## PA3234 (Probable sodium:solute symporter) in Pseudomonas aeruginosa [Q9HZ06]

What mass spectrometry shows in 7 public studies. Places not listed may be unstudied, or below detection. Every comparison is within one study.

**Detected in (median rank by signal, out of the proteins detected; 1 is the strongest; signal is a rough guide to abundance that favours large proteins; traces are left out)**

cultured cells — #1200 of 3800 (5 studies, 850 to 2100)
cultured cells (Pseudomonas aeruginosa with Pseudomonas phage WCHPA-P1) — #1900 of 3400 (1 study)
cultured cells (Pseudomonas aeruginosa with Pseudomonas phage phiKZ) — #2200 of 3300 (1 study)

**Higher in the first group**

oxaborole-resistant mutant 5 vs wild type, in Pseudomonas aeruginosa cultured in LB medium to early stationary phase: quantified only in Mutant 5 (n=4)
oxaborole-resistant mutant 7 vs wild type, in Pseudomonas aeruginosa cultured in LB medium to early stationary phase: quantified only in Mutant 7 (n=4)
oxaborole-resistant mutant 10 vs wild type, in Pseudomonas aeruginosa cultured in LB medium to early stationary phase: quantified only in Mutant 10 (n=4)
oxaborole-resistant mutant 11 vs wild type, in Pseudomonas aeruginosa cultured in LB medium to early stationary phase: quantified only in Mutant 11 (n=4)